## Peptidyl-prolyl cis-trans isomerase B (cyp4), Schizosaccharomyces pombe

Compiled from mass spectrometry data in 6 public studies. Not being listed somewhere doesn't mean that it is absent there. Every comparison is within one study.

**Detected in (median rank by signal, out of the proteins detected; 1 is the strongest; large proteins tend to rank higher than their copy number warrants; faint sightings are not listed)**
cultured cells — no. 370 of 1800 (4 studies, 250 to 470)

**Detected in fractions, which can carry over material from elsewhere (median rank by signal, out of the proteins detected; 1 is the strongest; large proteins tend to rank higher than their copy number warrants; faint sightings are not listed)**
cultured cells, culture medium — no. 120 of 2800 (1 study)

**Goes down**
phosphate-free medium for 24 h vs before starvation — Schizosaccharomyces pombe whole-cell lysates — 1.4x
phosphate starvation for 12 h vs phosphate-replete medium — culture medium of Schizosaccharomyces pombe cells grown in defined synthetic medium for 12 h — 3.5x (n=3)